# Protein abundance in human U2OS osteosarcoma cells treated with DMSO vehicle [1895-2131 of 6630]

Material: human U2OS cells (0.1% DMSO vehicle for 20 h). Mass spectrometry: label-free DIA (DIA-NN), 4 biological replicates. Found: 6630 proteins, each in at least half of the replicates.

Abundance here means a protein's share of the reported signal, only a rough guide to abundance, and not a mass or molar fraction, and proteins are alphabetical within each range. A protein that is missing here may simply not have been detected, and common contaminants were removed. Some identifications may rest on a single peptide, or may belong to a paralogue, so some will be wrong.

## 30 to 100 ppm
- AARS2 Alanine--tRNA ligase, mitochondrial
- ABCD3 ATP-binding cassette sub-family D member 3
- ACIN1 Apoptotic chromatin condensation inducer in the nucleus
- ACOT13 Acyl-coenzyme A thioesterase 13
- ADD3 Gamma-adducin
- ADISSP Adipose-secreted signaling protein
- AGK Acylglycerol kinase, mitochondrial
- AIFM1 Apoptosis-inducing factor 1, mitochondrial
- AK1 Adenylate kinase isoenzyme 1
- ALDH16A1 Aldehyde dehydrogenase family 16 member A1
- ANAPC7 Anaphase-promoting complex subunit 7
- ANLN Anillin
- AP3B1 AP-3 complex subunit beta-1
- AP3D1 AP-3 complex subunit delta-1
- ARID1A AT-rich interactive domain-containing protein 1A
- ARL2BP ADP-ribosylation factor-like protein 2-binding protein
- ATXN10 Ataxin-10
- B2M Beta-2-microglobulin
- BCAS2 Pre-mRNA-splicing factor SPF27
- BPTF Nucleosome-remodeling factor subunit BPTF
- BRAT1 Integrator complex assembly factor BRAT1
- BROX BRO1 domain-containing protein BROX
- CA13 Carbonic anhydrase 13
- CAMSAP2 Calmodulin-regulated spectrin-associated protein 2
- CAP2 Adenylyl cyclase-associated protein 2
- CBS Cystathionine beta-synthase
- CCDC134 Coiled-coil domain-containing protein 134
- CCNT1 Cyclin-T1
- CFAP20 Cilia- and flagella-associated protein 20
- CHAMP1 Chromosome alignment-maintaining phosphoprotein 1
- CHCHD3 MICOS complex subunit MIC19
- CHCHD5 Coiled-coil-helix-coiled-coil-helix domain-containing protein 5
- CIP2A Protein CIP2A
- CLASP1 CLIP-associating protein 1
- CLPX ATP-dependent clpX-like chaperone, mitochondrial
- CMAS N-acylneuraminate cytidylyltransferase
- CMBL Carboxymethylenebutenolidase homolog
- CNNM3 Metal transporter CNNM3
- COA3 Cytochrome c oxidase assembly factor 3 homolog, mitochondrial
- COMT Catechol O-methyltransferase
- COPS5 COP9 signalosome complex subunit 5
- COPS6 COP9 signalosome complex subunit 6
- CRELD2 Protein disulfide isomerase CRELD2
- CTR9 RNA polymerase-associated protein CTR9 homolog
- CTSC Dipeptidyl peptidase 1
- CYFIP1 Cytoplasmic FMR1-interacting protein 1
- DAP3 Small ribosomal subunit protein mS29
- DHX29 ATP-dependent RNA helicase DHX29
- DIS3 Exosome complex exonuclease RRP44
- DIS3L2 DIS3-like exonuclease 2
- DLG1 Disks large homolog 1
- DLG5 Disks large homolog 5
- DPAGT1 UDP-N-acetylglucosamine--dolichyl-phosphate N-acetylglucosaminephosphotransferase
- DPM1 Dolichol-phosphate mannosyltransferase subunit 1
- EI24 Etoposide-induced protein 2.4 homolog
- EIF2A Eukaryotic translation initiation factor 2A
- EIF2AK2 Interferon-induced, double-stranded RNA-activated protein kinase
- ELP1 Elongator complex protein 1
- EMC7 Endoplasmic reticulum membrane protein complex subunit 7
- EMC8 ER membrane protein complex subunit 8
- ENO2 Gamma-enolase
- ENOPH1 Enolase-phosphatase E1
- ERGIC3 Endoplasmic reticulum-Golgi intermediate compartment protein 3
- ERI1 3'-5' exoribonuclease 1
- EXOC1 Exocyst complex component 1
- EXOSC2 Exosome complex component RRP4
- EXOSC5 Exosome complex component RRP46
- FAAP100 Fanconi anemia core complex-associated protein 100
- FAM136A Protein FAM136A
- FN3KRP Ketosamine-3-kinase
- GAA Lysosomal alpha-glucosidase
- GABARAPL2 Gamma-aminobutyric acid receptor-associated protein-like 2
- GABPA GA-binding protein alpha chain
- GAPVD1 GTPase-activating protein and VPS9 domain-containing protein 1
- GCA Grancalcin
- GCLC Glutamate--cysteine ligase catalytic subunit
- GCLM Glutamate--cysteine ligase regulatory subunit
- GINS2 DNA replication complex GINS protein PSF2
- GLIPR2 Golgi-associated plant pathogenesis-related protein 1
- GLRX5 Glutaredoxin-related protein 5, mitochondrial
- GNB4 Guanine nucleotide-binding protein subunit beta-4
- GPD2 Glycerol-3-phosphate dehydrogenase, mitochondrial
- GPHN Gephyrin
- GPNMB Transmembrane glycoprotein NMB
- GPX1 Glutathione peroxidase 1
- GSK3B Glycogen synthase kinase-3 beta
- GSTK1 Glutathione S-transferase kappa 1
- GSTZ1 Maleylacetoacetate isomerase
- HELLS Lymphoid-specific helicase
- HSPA14 Heat shock 70 kDa protein 14
- IMPDH1 Inosine-5'-monophosphate dehydrogenase 1
- IPO4 Importin-4
- IRF3 Interferon regulatory factor 3
- IRGQ Immunity-related GTPase family Q protein
- KIF2C Kinesin-like protein KIF2C
- LAMTOR1 Ragulator complex protein LAMTOR1
- LAMTOR4 Ragulator complex protein LAMTOR4
- LAMTOR5 Ragulator complex protein LAMTOR5
- LANCL2 LanC-like protein 2
- LIG1 DNA ligase 1
- LONP1 Lon protease homolog, mitochondrial
- LRP1 Prolow-density lipoprotein receptor-related protein 1
- LSM12 Protein LSM12
- LTN1 E3 ubiquitin-protein ligase listerin
- LZTFL1 Leucine zipper transcription factor-like protein 1
- MAD2L1 Mitotic spindle assembly checkpoint protein MAD2A
- MAP1A Microtubule-associated protein 1A
- MAPRE2 Microtubule-associated protein RP/EB family member 2
- MCMBP Mini-chromosome maintenance complex-binding protein
- MEAK7 MTOR-associated protein MEAK7
- MED1 Mediator of RNA polymerase II transcription subunit 1
- MEMO1 Protein MEMO1
- MICALL1 MICAL-like protein 1
- MIEN1 Migration and invasion enhancer 1
- MMS19 MMS19 nucleotide excision repair protein homolog
- MPHOSPH10 U3 small nucleolar ribonucleoprotein protein MPP10
- MRE11 Double-strand break repair protein MRE11
- MRM1 rRNA methyltransferase 1, mitochondrial
- MRPL14 Large ribosomal subunit protein uL14m
- MRPL15 Large ribosomal subunit protein uL15m
- MRPL18 Large ribosomal subunit protein uL18m
- MRPL22 Large ribosomal subunit protein uL22m
- MRPL24 Large ribosomal subunit protein uL24m
- MRPL37 Large ribosomal subunit protein mL37
- MRPL40 Large ribosomal subunit protein mL40
- MRPL47 Large ribosomal subunit protein uL29m
- MRPS23 Small ribosomal subunit protein mS23
- MRPS28 Small ribosomal subunit protein bS1m
- MRPS6 Small ribosomal subunit protein bS6m
- MTCH1 Mitochondrial carrier homolog 1
- MTDH Protein LYRIC
- MTREX Exosome RNA helicase MTR4
- NAGA Alpha-N-acetylgalactosaminidase
- NCBP1 Nuclear cap-binding protein subunit 1
- NDUFA10 NADH dehydrogenase [ubiquinone] 1 alpha subcomplex subunit 10, mitochondrial
- NDUFAF2 NADH dehydrogenase [ubiquinone] 1 alpha subcomplex assembly factor 2
- NDUFAF3 NADH dehydrogenase [ubiquinone] 1 alpha subcomplex assembly factor 3
- NELFB Negative elongation factor B
- NIBAN3 Protein Niban 3
- NIF3L1 NIF3-like protein 1
- NIPSNAP2 Protein NipSnap homolog 2
- NME3 Nucleoside diphosphate kinase 3
- NOP56 Nucleolar protein 56
- NRBP1 Nuclear receptor-binding protein
- NTPCR Cancer-related nucleoside-triphosphatase
- NUP205 Nuclear pore complex protein Nup205
- NUP35 Nucleoporin NUP35
- NUP62 Nuclear pore glycoprotein p62
- NUP88 Nuclear pore complex protein Nup88
- OGT UDP-N-acetylglucosamine--peptide N-acetylglucosaminyltransferase 110 kDa subunit
- OSBPL10 Oxysterol-binding protein-related protein 10
- OSBPL3 Oxysterol-binding protein-related protein 3
- OXA1L Mitochondrial inner membrane protein OXA1L
- PAK4 Serine/threonine-protein kinase PAK 4
- PALS2 Protein PALS2
- PATL1 Protein PAT1 homolog 1
- PDCD10 Programmed cell death protein 10
- PELO Protein pelota homolog
- PHF2 Lysine-specific demethylase PHF2
- PIP4K2A Phosphatidylinositol 5-phosphate 4-kinase type-2 alpha
- PLXNB2 Plexin-B2
- PML Protein PML
- POLD3 DNA polymerase delta subunit 3
- POLR1D
- POLR1E DNA-directed RNA polymerase I subunit RPA49
- POTEI POTE ankyrin domain family member I
- PPID Peptidyl-prolyl cis-trans isomerase D
- PPIL3 Peptidyl-prolyl cis-trans isomerase-like 3
- PPM1B Protein phosphatase 1B
- PPP1R9B Neurabin-2
- PRAF2 PRA1 family protein 2
- PRPF31 U4/U6 small nuclear ribonucleoprotein Prp31
- PRPSAP2 Phosphoribosyl pyrophosphate synthase-associated protein 2
- PTGR1 Prostaglandin reductase 1
- PTPN23 Tyrosine-protein phosphatase non-receptor type 23
- PXDN Peroxidasin homolog
- RAB21 Ras-related protein Rab-21
- RAB32 Ras-related protein Rab-32
- RAB3GAP1 Rab3 GTPase-activating protein catalytic subunit
- RANBP2 E3 SUMO-protein ligase RanBP2
- RAP1GDS1 Rap1 GTPase-GDP dissociation stimulator 1
- RB1 Retinoblastoma-associated protein
- RBBP9 Serine hydrolase RBBP9
- RBM4 RNA-binding protein 4
- RRAS Ras-related protein R-Ras
- RRP1B Ribosomal RNA processing protein 1 homolog B
- S100A10 Protein S100-A10
- S100A16 Protein S100-A16
- SAMM50 Sorting and assembly machinery component 50 homolog
- SCAMP4 Secretory carrier-associated membrane protein 4
- SCCPDH Saccharopine dehydrogenase-like oxidoreductase
- SCD Stearoyl-CoA desaturase
- SDAD1 Protein SDA1 homolog
- SEC63 Translocation protein SEC63 homolog
- SH3GLB1 Endophilin-B1
- SHC1 SHC-transforming protein 1
- SKIC2 Superkiller complex protein 2
- SLAIN2 SLAIN motif-containing protein 2
- SLC12A2 Solute carrier family 12 member 2
- SLC27A4 Long-chain fatty acid transport protein 4
- SMARCC1 SWI/SNF complex subunit SMARCC1
- SMARCE1 SWI/SNF-related matrix-associated actin-dependent regulator of chromatin subfamily E member 1
- SMN1 Survival motor neuron protein
- SNRPF Small nuclear ribonucleoprotein F
- SPAG9 C-Jun-amino-terminal kinase-interacting protein 4
- SPATS2L SPATS2-like protein
- STAMBP STAM-binding protein
- STK38 Serine/threonine-protein kinase 38
- STRN Striatin
- STRN3 Striatin-3
- STX5 Syntaxin-5
- SUMF2 Inactive C-alpha-formylglycine-generating enzyme 2
- TIMM13 Mitochondrial import inner membrane translocase subunit Tim13
- TJP2 Tight junction protein 2
- TM9SF4 Transmembrane 9 superfamily member 4
- TMEM65 Transmembrane protein 65
- TNPO3 Transportin-3
- TOMM22 Mitochondrial import receptor subunit TOM22 homolog
- TOR1AIP1 Torsin-1A-interacting protein 1
- TRIP10 Cdc42-interacting protein 4
- TTC1 Tetratricopeptide repeat protein 1
- TTC4 Tetratricopeptide repeat protein 4
- TUBB8 Tubulin beta-8 chain
- UBA5 Ubiquitin-like modifier-activating enzyme 5
- UBE2M NEDD8-conjugating enzyme Ubc12
- UBE2R2 Ubiquitin-conjugating enzyme E2 R2
- UBR4 E3 ubiquitin-protein ligase UBR4
- UBTF Nucleolar transcription factor 1
- USP9X Ubiquitin carboxyl-terminal hydrolase 9X
- VKORC1 Vitamin K epoxide reductase complex subunit 1
- VPS29 Vacuolar protein sorting-associated protein 29
- VPS37A Vacuolar protein sorting-associated protein 37A
- XRCC1 DNA repair protein XRCC1
- YES1 Tyrosine-protein kinase Yes
- YLPM1 YLP motif-containing protein 1
- ZC3H18 Zinc finger CCCH domain-containing protein 18
- ZW10 Centromere/kinetochore protein zw10 homolog